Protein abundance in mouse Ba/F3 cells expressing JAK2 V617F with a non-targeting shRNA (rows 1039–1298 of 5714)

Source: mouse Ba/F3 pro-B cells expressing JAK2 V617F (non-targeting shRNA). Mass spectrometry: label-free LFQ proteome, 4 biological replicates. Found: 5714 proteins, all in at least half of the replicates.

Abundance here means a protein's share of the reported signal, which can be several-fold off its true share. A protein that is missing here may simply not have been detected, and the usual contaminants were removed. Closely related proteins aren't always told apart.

rank	gene	accession	protein_name	amount (%)
1039	Pin1	Q9QUR7	Peptidyl-prolyl cis-trans isomerase NIMA-interacting 1	0.019
1040	Ccar2	Q8VDP4	Cell cycle and apoptosis regulator protein 2	0.019
1041	Dctn2	Q99KJ8	Dynactin subunit 2	0.019
1042	Dnpep	Q9Z2W0	Aspartyl aminopeptidase	0.019
1043	Stoml2	Q99JB2	Stomatin-like protein 2, mitochondrial	0.019
1044	Brix1	Q9DCA5	Ribosome biogenesis protein BRX1 homolog	0.019
1045	Luc7l3	Q5SUF2	Luc7-like protein 3	0.019
1046	Zpr1	Q62384	Zinc finger protein ZPR1	0.019
1047	Wdr36	Q3TAQ9	WD repeat domain 36	0.019
1048	Mapk14	P47811	Mitogen-activated protein kinase 14	0.019
1049	Hsd17b12	O70503	Very-long-chain 3-oxoacyl-CoA reductase	0.019
1050	Aacs	Q9D2R0	Acetoacetyl-CoA synthetase	0.019
1051	Mvp	Q9EQK5	Major vault protein	0.019
1052	Psmd8	Q9CX56	26S proteasome non-ATPase regulatory subunit 8	0.019
1053	Srsf5	O35326	Serine/arginine-rich splicing factor 5	0.019
1054	Pfdn6	Q03958	Prefoldin subunit 6	0.019
1055	Cyc1	Q9D0M3	Cytochrome c1, heme protein, mitochondrial	0.019
1056	F13a1	Q8BH61	Coagulation factor XIII A chain	0.019
1057	Timm50	Q9D880	Mitochondrial import inner membrane translocase subunit TIM50	0.019
1058	Slc16a1	P53986	Monocarboxylate transporter 1	0.019
1059	Hsd17b4	P51660	Peroxisomal multifunctional enzyme type 2	0.019
1060	Sec61a1	P61620	Protein transport protein Sec61 subunit alpha isoform 1	0.019
1061	Ube2m	P61082	NEDD8-conjugating enzyme Ubc12	0.019
1062	Get3	O54984	ATPase GET3	0.019
1063	Rpl37a	P61514	Large ribosomal subunit protein eL43	0.019
1064	Idh3g	P70404	Isocitrate dehydrogenase [NAD] subunit gamma 1, mitochondrial	0.019
1065	Bmp2k	Q91Z96	BMP-2-inducible protein kinase	0.019
1066	Trmt2a	Q8BNV1	tRNA (uracil-5-)-methyltransferase homolog A	0.019
1067	Nup133	Q8R0G9	Nuclear pore complex protein Nup133	0.019
1068	Ostf1	Q62422	Osteoclast-stimulating factor 1	0.019
1069	Rhog	P84096	Rho-related GTP-binding protein RhoG	0.019
1070	M6pr	P24668	Cation-dependent mannose-6-phosphate receptor	0.019
1071	Smu1	Q3UKJ7	WD40 repeat-containing protein SMU1	0.019
1072	Ak3	Q9WTP7	GTP:AMP phosphotransferase AK3, mitochondrial	0.019
1073	Asrgl1	Q8C0M9	Isoaspartyl peptidase/L-asparaginase	0.018
1074	Fam3c	Q91VU0	Protein FAM3C	0.018
1075	Bola2	Q8BGS2	BolA-like protein 2	0.018
1076	Ehd4	Q9EQP2	EH domain-containing protein 4	0.018
1077	Ubqln2	Q9QZM0	Ubiquilin-2	0.018
1078	Pnpt1	Q8K1R3	Polyribonucleotide nucleotidyltransferase 1, mitochondrial	0.018
1079	Rpl7l1	Q9D8M4	Large ribosomal subunit protein uL30-like 1	0.018
1080	Csrp1	P97315	Cysteine and glycine-rich protein 1	0.018
1081	Pnp	P23492	Purine nucleoside phosphorylase	0.018
1082	Atp1b3	P97370	Sodium/potassium-transporting ATPase subunit beta-3	0.018
1083	Actl6a	Q9Z2N8	Actin-like protein 6A	0.018
1084	Stk24	Q99KH8	Serine/threonine-protein kinase 24	0.018
1085	Sdhb	Q9CQA3	Succinate dehydrogenase [ubiquinone] iron-sulfur subunit, mitochondrial	0.018
1086	Cryz	P47199	Quinone oxidoreductase	0.018
1087	Tbca	P48428	Tubulin-specific chaperone A	0.018
1088	Fubp1	Q91WJ8	Far upstream element-binding protein 1	0.018
1089	Pds5b	Q4VA53	Sister chromatid cohesion protein PDS5 homolog B	0.018
1090	Nob1	Q8BW10	RNA-binding protein NOB1	0.018
1091	Snrpb/Snrpn	P27048	Small nuclear ribonucleoprotein-associated protein B	0.018
1092	Snrnp40	Q6PE01	U5 small nuclear ribonucleoprotein 40 kDa protein	0.018
1093	Sart1	Q9Z315	U4/U6.U5 tri-snRNP-associated protein 1	0.018
1094	Shank3	Q4ACU6	SH3 and multiple ankyrin repeat domains protein 3	0.018
1095	Larp4	Q8BWW4	La-related protein 4	0.018
1096	Snx3	O70492	Sorting nexin-3	0.018
1097	Akr1a1	Q9JII6	Aldo-keto reductase family 1 member A1	0.018
1098	Pabpn1	Q8CCS6	Polyadenylate-binding protein 2	0.018
1099	Cyb5r3	Q9DCN2	NADH-cytochrome b5 reductase 3	0.018
1100	Ap2b1	Q9DBG3	AP-2 complex subunit beta	0.018
1101	Psmb6	Q60692	Proteasome subunit beta type-6	0.018
1102	Hmox2	O70252	Heme oxygenase 2	0.018
1103	Tbcd	Q8BYA0	Tubulin-specific chaperone D	0.018
1104	Fmr1	P35922	Fragile X messenger ribonucleoprotein 1	0.018
1105	Vrk1	Q80X41	Serine/threonine-protein kinase VRK1	0.018
1106	Dnttip2	Q8R2M2	Deoxynucleotidyltransferase terminal-interacting protein 2	0.018
1107	Pdcd5	P56812	Programmed cell death protein 5	0.018
1108	Cul1	Q9WTX6	Cullin-1	0.018
1109	Timm8a1	Q9WVA2	Mitochondrial import inner membrane translocase subunit Tim8 A	0.018
1110	Sf3b5	Q923D4	Splicing factor 3B subunit 5	0.018
1111	Ppp1r7	Q3UM45	Protein phosphatase 1 regulatory subunit 7	0.018
1112	Srrm1	Q52KI8	Serine/arginine repetitive matrix protein 1	0.018
1113	Prmt5	Q8CIG8	Protein arginine N-methyltransferase 5	0.017
1114	Acadvl	P50544	Very long-chain specific acyl-CoA dehydrogenase, mitochondrial	0.017
1115	Rbm17	Q8JZX4	Splicing factor 45	0.017
1116	Psmb4	P99026	Proteasome subunit beta type-4	0.017
1117	Snrpg	P62309	Small nuclear ribonucleoprotein G	0.017
1118	Slc25a11	Q9CR62	Mitochondrial 2-oxoglutarate/malate carrier protein	0.017
1119	Myo1c	Q9WTI7	Unconventional myosin-Ic	0.017
1120	Safb	D3YXK2	Scaffold attachment factor B1	0.017
1121	Crnkl1	P63154	Crooked neck-like protein 1	0.017
1122	Npc2	Q9Z0J0	NPC intracellular cholesterol transporter 2	0.017
1123	Cops4	O88544	COP9 signalosome complex subunit 4	0.017
1124	Arhgap1	Q5FWK3	Rho GTPase-activating protein 1	0.017
1125	Dnph1	Q80VJ3	5-hydroxymethyl-dUMP N-hydrolase	0.017
1126	Tecr	Q9CY27	Very-long-chain enoyl-CoA reductase	0.017
1127	Uqcrfs1	Q9CR68	Cytochrome b-c1 complex subunit Rieske, mitochondrial	0.017
1128	Elac2	Q80Y81	Zinc phosphodiesterase ELAC protein 2	0.017
1129	Sec22b	O08547	Vesicle-trafficking protein SEC22b	0.017
1130	Pacsin2	Q9WVE8	Protein kinase C and casein kinase substrate in neurons protein 2	0.017
1131	Ptrh2	Q8R2Y8	Peptidyl-tRNA hydrolase 2, mitochondrial	0.017
1132	Eml4	Q3UMY5	Echinoderm microtubule-associated protein-like 4	0.017
1133	Nap1l4	Q78ZA7	Nucleosome assembly protein 1-like 4	0.017
1134	Kdm1a	Q6ZQ88	Lysine-specific histone demethylase 1A	0.017
1135	Btf3l4	Q9CQH7	Transcription factor BTF3 homolog 4	0.017
1136	Efhd2	Q9D8Y0	EF-hand domain-containing protein D2	0.017
1137	Mthfsd	Q3URQ7	Methenyltetrahydrofolate synthase domain-containing protein	0.017
1138	Cope	O89079	Coatomer subunit epsilon	0.017
1139	Pcnp	Q6P8I4	PEST proteolytic signal-containing nuclear protein	0.017
1140	Ipo9	Q91YE6	Importin-9	0.017
1141	Pspc1	Q8R326	Paraspeckle component 1	0.017
1142	Dlat	Q8BMF4	Dihydrolipoyllysine-residue acetyltransferase component of pyruvate dehydrogenase complex, mitochondrial	0.017
1143	Ahctf1	Q8CJF7	Protein ELYS	0.017
1144	Wdhd1	P59328	WD repeat and HMG-box DNA-binding protein 1	0.017
1145	Rap1gds1	E9Q912	Rap1 GTPase-GDP dissociation stimulator 1	0.017
1146	Abracl	Q4KML4	Costars family protein ABRACL	0.017
1147	Ndrg3	Q9QYF9	Protein NDRG3	0.017
1148	Tpm1	G5E8R2	Tropomyosin 1, alpha	0.017
1149	Srsf10	Q9R0U0	Serine/arginine-rich splicing factor 10	0.017
1150	Pfdn2	O70591	Prefoldin subunit 2	0.017
1151	Uqcrq	Q9CQ69	Cytochrome b-c1 complex subunit 8	0.017
1152	Mrpl12	Q9DB15	Large ribosomal subunit protein bL12m	0.017
1153	Tmed10	Q9D1D4	Transmembrane emp24 domain-containing protein 10	0.017
1154	Atrx	Q61687	Transcriptional regulator ATRX	0.017
1155	Ubap2	Q91VX2	Ubiquitin-associated protein 2	0.017
1156	Cstb	Q62426	Cystatin-B	0.017
1157	Recql5	Q8VID5	ATP-dependent DNA helicase Q5	0.017
1158	Exosc10	P56960	Exosome complex component 10	0.017
1159	Hspa4l	P48722	Heat shock 70 kDa protein 4L	0.017
1160	Atp2a3	Q64518	Sarcoplasmic/endoplasmic reticulum calcium ATPase 3	0.017
1161	Prpf4	Q9DAW6	U4/U6 small nuclear ribonucleoprotein Prp4	0.016
1162	Dnajc2	P54103	DnaJ homolog subfamily C member 2	0.016
1163	Mri1	Q9CQT1	Methylthioribose-1-phosphate isomerase	0.016
1164	Cpsf2	O35218	Cleavage and polyadenylation specificity factor subunit 2	0.016
1165	Grn	P28798	Progranulin	0.016
1166	Gphn	Q8BUV3	Gephyrin	0.016
1167	Inf2	Q0GNC1	Inverted formin-2	0.016
1168	Ndufv1	Q91YT0	NADH dehydrogenase [ubiquinone] flavoprotein 1, mitochondrial	0.016
1169	Timm44	O35857	Mitochondrial import inner membrane translocase subunit TIM44	0.016
1170	Skic8	Q9ERF3	Superkiller complex protein 8	0.016
1171	Ipo4	Q8VI75	Importin-4	0.016
1172	Capn1	O35350	Calpain-1 catalytic subunit	0.016
1173	Kpna1	Q60960	Importin subunit alpha-5	0.016
1174	Ap2a2	P17427	AP-2 complex subunit alpha-2	0.016
1175	Pfdn1	Q9CWM4	Prefoldin subunit 1	0.016
1176	Chaf1a	Q9QWF0	Chromatin assembly factor 1 subunit A	0.016
1177	Zranb2	Q9R020	Zinc finger Ran-binding domain-containing protein 2	0.016
1178	Sympk	Q80X82	Symplekin	0.016
1179	Dlst	Q9D2G2	Dihydrolipoyllysine-residue succinyltransferase component of 2-oxoglutarate dehydrogenase complex, mitochondrial	0.016
1180	Rfc4	Q99J62	Replication factor C subunit 4	0.016
1181	Rac1/Rac3	P63001	Ras-related C3 botulinum toxin substrate 1	0.016
1182	Dstn	Q9R0P5	Destrin	0.016
1183	Tfg	Q9Z1A1	TFG protein	0.016
1184	Sap18	O55128	Histone deacetylase complex subunit SAP18	0.016
1185	Dynll1	P63168	Dynein light chain 1, cytoplasmic	0.016
1186	Tsr1	Q5SWD9	Pre-rRNA-processing protein TSR1 homolog	0.016
1187	Ubr2	Q6WKZ8	E3 ubiquitin-protein ligase UBR2	0.016
1188	Ube2c	Q9D1C1	Ubiquitin-conjugating enzyme E2 C	0.016
1189	Rab6a/Rab6b	P35279	Ras-related protein Rab-6A	0.016
1190	Lamp2	P17047	Lysosome-associated membrane glycoprotein 2	0.016
1191	Epb41	P48193	Protein 4.1	0.016
1192	Ccdc88b	Q4QRL3	Coiled-coil domain-containing protein 88B	0.016
1193	Calu	O35887	Calumenin	0.016
1194	Irf2bp2	E9Q1P8	Interferon regulatory factor 2-binding protein 2	0.016
1195	Riox2	Q8CD15	Ribosomal oxygenase 2	0.016
1196	Esd	Q9R0P3	S-formylglutathione hydrolase	0.016
1197	Iap	P03975	IgE-binding protein	0.016
1198	Fam50a	Q9WV03	Protein FAM50A	0.016
1199	Fnbp1	Q80TY0	Formin-binding protein 1	0.016
1200	Map2k1	P31938	Dual specificity mitogen-activated protein kinase kinase 1	0.016
1201	Cc2d1b	Q8BRN9	Coiled-coil and C2 domain-containing protein 1B	0.016
1202	Usp39	Q3TIX9	Ubiquitin carboxyl-terminal hydrolase 39	0.016
1203	Snw1	Q9CSN1	SNW domain-containing protein 1	0.016
1204	Rif1	Q6PR54	Telomere-associated protein RIF1	0.016
1205	Prkar1a	Q9DBC7	cAMP-dependent protein kinase type I-alpha regulatory subunit	0.016
1206	Zmpste24	Q80W54	CAAX prenyl protease 1 homolog	0.015
1207	Ssr1	Q9CY50	Translocon-associated protein subunit alpha	0.015
1208	Sdf2l1	Q9ESP1	Stromal cell-derived factor 2-like protein 1	0.015
1209	Hmbs	P22907	Porphobilinogen deaminase	0.015
1210	Ptbp3	Q8BHD7	Polypyrimidine tract-binding protein 3	0.015
1211	Ifi47	Q61635	GTP-binding protein	0.015
1212	Utp20	Q5XG71	Small subunit processome component 20 homolog	0.015
1213	Pgp	Q8CHP8	Glycerol-3-phosphate phosphatase	0.015
1214	Abcb7	Q61102	Iron-sulfur clusters transporter ABCB7, mitochondrial	0.015
1215	Prpf3	Q922U1	U4/U6 small nuclear ribonucleoprotein Prp3	0.015
1216	Samm50	Q8BGH2	Sorting and assembly machinery component 50 homolog	0.015
1217	Twf2	Q9Z0P5	Twinfilin-2	0.015
1218	Cul2	Q9D4H8	Cullin-2	0.015
1219	Vav1	P27870	Proto-oncogene vav	0.015
1220	Gfpt1	P47856	Glutamine--fructose-6-phosphate aminotransferase [isomerizing] 1	0.015
1221	Gtpbp1	O08582	GTP-binding protein 1	0.015
1222	Ppm1b	P36993	Protein phosphatase 1B	0.015
1223	Creg1	O88668	Protein CREG1	0.015
1224	Ktn1	Q61595	Kinectin	0.015
1225	Me2	Q99KE1	NAD-dependent malic enzyme, mitochondrial	0.015
1226	Ptpn11	P35235	Tyrosine-protein phosphatase non-receptor type 11	0.015
1227	Hectd1	Q69ZR2	E3 ubiquitin-protein ligase HECTD1	0.015
1228	Ik	Q9Z1M8	Protein Red	0.015
1229	Gtf2f2	Q8R0A0	General transcription factor IIF subunit 2	0.015
1230	Iars2	Q8BIJ6	Isoleucine--tRNA ligase, mitochondrial	0.015
1231	Bcas2	Q9D287	Pre-mRNA-splicing factor SPF27	0.015
1232	Gapvd1	Q6PAR5	GTPase-activating protein and VPS9 domain-containing protein 1	0.015
1233	Nol11	Q8BJW5	Nucleolar protein 11	0.015
1234	Rrp1	P56183	Ribosomal RNA processing protein 1 homolog A	0.015
1235	Spr	Q64105	Sepiapterin reductase	0.015
1236	Ppa2	Q91VM9	Inorganic pyrophosphatase 2, mitochondrial	0.015
1237	Adk	P55264	Adenosine kinase	0.015
1238	Pcmt1	P23506	Protein-L-isoaspartate(D-aspartate) O-methyltransferase	0.015
1239	Sar1a	P36536	Small COPII coat GTPase SAR1A	0.015
1240	Elmo1	Q8BPU7	Engulfment and cell motility protein 1	0.015
1241	Nol6	Q8R5K4	Nucleolar protein 6	0.015
1242	Csnk2b	P67871	Casein kinase II subunit beta	0.015
1243	Rfc2	Q9WUK4	Replication factor C subunit 2	0.015
1244	Nomo1	Q6GQT9	BOS complex subunit NOMO1	0.015
1245	Rprd1b	Q9CSU0	Regulation of nuclear pre-mRNA domain-containing protein 1B	0.015
1246	Uqcrb	Q9D855	Cytochrome b-c1 complex subunit 7	0.015
1247	Scly	Q9JLI6	Selenocysteine lyase	0.015
1248	Cul3	Q9JLV5	Cullin-3	0.015
1249	Gigyf2	Q6Y7W8	GRB10-interacting GYF protein 2	0.014
1250	Pdha1	P35486	Pyruvate dehydrogenase E1 component subunit alpha, somatic form, mitochondrial	0.014
1251	Tbl3	Q8C4J7	Transducin beta-like protein 3	0.014
1252	Cpsf3	Q9QXK7	Cleavage and polyadenylation specificity factor subunit 3	0.014
1253	Agps	Q8C0I1	Alkyldihydroxyacetonephosphate synthase, peroxisomal	0.014
1254	Akap8	Q9DBR0	A-kinase anchor protein 8	0.014
1255	Pus7	Q91VU7	Pseudouridylate synthase 7 homolog	0.014
1256	Pfdn5	Q9WU28	Prefoldin subunit 5	0.014
1257	Usp4	P35123	Ubiquitin carboxyl-terminal hydrolase 4	0.014
1258	Jpt2	Q6PGH2	Jupiter microtubule associated homolog 2	0.014
1259	Nup160	Q9Z0W3	Nuclear pore complex protein Nup160	0.014
1260	Lgals3bp	Q07797	Galectin-3-binding protein	0.014
1261	Lasp1	Q61792	LIM and SH3 domain protein 1	0.014
1262	H3-3a/H3-5	P84244	Histone H3.3	0.014
1263	Cops5	O35864	COP9 signalosome complex subunit 5	0.014
1264	Tial1	Q921W2	Nucleolysin TIAR	0.014
1265	Nop16	Q9CPT5	Nucleolar protein 16	0.014
1266	Naa10	Q9QY36	N-alpha-acetyltransferase 10	0.014
1267	Slc2a3	P32037	Solute carrier family 2, facilitated glucose transporter member 3	0.014
1268	Dhx36	Q8VHK9	ATP-dependent DNA/RNA helicase DHX36	0.014
1269	Podxl	Q9R0M4	Podocalyxin	0.014
1270	Flii	Q9JJ28	Protein flightless-1 homolog	0.014
1271	Brd4	Q9ESU6	Bromodomain-containing protein 4	0.014
1272	Hemgn	Q9ERZ0	Hemogen	0.014
1273	Rae1	Q8C570	mRNA export factor	0.014
1274	Casp8	O89110	Caspase-8	0.014
1275	Mat2b	Q99LB6	Methionine adenosyltransferase 2 subunit beta	0.014
1276	Dazap1	Q9JII5	DAZ-associated protein 1	0.014
1277	Dhx29	Q6PGC1	ATP-dependent RNA helicase DHX29	0.014
1278	Ewsr1	Q61545	RNA-binding protein EWS	0.014
1279	Afg2a	Q3UMC0	ATPase family gene 2 protein homolog A	0.014
1280	Hnrnpdl	Q9Z130	Heterogeneous nuclear ribonucleoprotein D-like	0.014
1281	Ppp2r2a	Q6P1F6	Serine/threonine-protein phosphatase 2A 55 kDa regulatory subunit B alpha isoform	0.014
1282	Tyms	P07607	Thymidylate synthase	0.014
1283	Tmod3	Q9JHJ0	Tropomodulin-3	0.014
1284	Ncoa4	Q5U4H9	Nuclear receptor coactivator 4	0.014
1285	Mtarc2	Q922Q1	Mitochondrial amidoxime reducing component 2	0.014
1286	Rbm28	Q8CGC6	RNA-binding protein 28	0.014
1287	Pdhb	Q9D051	Pyruvate dehydrogenase E1 component subunit beta, mitochondrial	0.014
1288	Ctsd	P18242	Cathepsin D	0.014
1289	Atad1	Q9D5T0	Outer mitochondrial transmembrane helix translocase	0.014
1290	Phpt1	Q9DAK9	14 kDa phosphohistidine phosphatase	0.014
1291	Ddx56	Q9D0R4	Probable ATP-dependent RNA helicase DDX56	0.014
1292	Osbp	Q3B7Z2	Oxysterol-binding protein 1	0.014
1293	Hnrnpul1	Q8VDM6	Heterogeneous nuclear ribonucleoprotein U-like protein 1	0.014
1294	Nup107	Q8BH74	Nuclear pore complex protein Nup107	0.014
1295	Mmut	P16332	Methylmalonyl-CoA mutase, mitochondrial	0.014
1296	Apeh	Q8R146	Acylamino-acid-releasing enzyme	0.014
1297	Txlna	Q6PAM1	Alpha-taxilin	0.014
1298	Rtn3	Q9ES97	Reticulon-3	0.014